BT_1936 – HEAT repeat domain-containing protein, Bacteroides thetaiotaomicron [Q8A6E8]

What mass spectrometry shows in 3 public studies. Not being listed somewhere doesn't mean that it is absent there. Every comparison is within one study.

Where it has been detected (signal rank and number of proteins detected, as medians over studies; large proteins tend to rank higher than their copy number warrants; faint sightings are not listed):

- cultured cells: rank 1300 of 2000 (2 studies)

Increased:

- rokA (glucokinase) deletion vs wild type — whole cells of Bacteroides thetaiotaomicron VPI-5482 — 2.6x (n=5)
- rokA deletion in ppGpp0 background vs ppGpp0 alone — whole cells of Bacteroides thetaiotaomicron VPI-5482 — 2.4x (n=6)

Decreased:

- bamH deletion vs wild type — total membrane fraction of Bacteroides thetaiotaomicron VPI-5482 cultured anaerobically in rich medium — 4.9x (n=3)